**Cavia porcellus DNM1 – Uncharacterized protein**

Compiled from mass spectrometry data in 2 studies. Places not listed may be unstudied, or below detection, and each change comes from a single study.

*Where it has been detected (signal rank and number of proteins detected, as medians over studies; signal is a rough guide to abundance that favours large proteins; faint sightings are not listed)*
* retina [#77 of 6600 (1 study)]
* sclera [#310 of 6100 (1 study)]
* cochlea [#370 of 1300 (1 study)]
* choroid [#1400 of 6700 (1 study)]